## Proteasome regulatory non-ATPase subunit, putative (Tc00.1047053511365.70), Trypanosoma cruzi

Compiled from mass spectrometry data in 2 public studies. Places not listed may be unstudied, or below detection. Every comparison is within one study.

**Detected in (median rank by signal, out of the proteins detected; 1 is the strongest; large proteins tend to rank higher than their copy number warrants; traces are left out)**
epimastigotes  no. 840 of 7500 (1 study)
amastigotes  no. 790 of 4700 (1 study)
trypomastigotes  no. 740 of 3400 (1 study)
cultured cells  no. 910 of 1900 (1 study)
cultured cells  no. 1200 of 1900 (1 study)